LOC420039 (IF rod domain-containing protein), Gallus gallus

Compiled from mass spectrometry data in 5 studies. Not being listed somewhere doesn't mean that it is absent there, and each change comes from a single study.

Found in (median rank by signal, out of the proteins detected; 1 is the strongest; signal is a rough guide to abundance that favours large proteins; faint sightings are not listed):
• chondrogenic micromass culture — #310 of 5900 (1 study)
• midbrain — #1300 of 5800 (1 study)
• brain — #3700 of 6300 (1 study)

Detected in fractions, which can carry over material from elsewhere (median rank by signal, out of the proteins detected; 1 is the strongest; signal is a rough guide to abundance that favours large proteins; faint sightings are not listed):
• egg yolk, extracellular vesicles — #70 of 490 (1 study)
• DT40 cells, chromatin — #790 of 4200 (1 study)

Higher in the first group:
• day 15 vs day 1 of chondrogenic culture [chondrogenic micromass cultures from chicken embryonic limb bud chondroprogenitor cells]: 2.8× (n=3)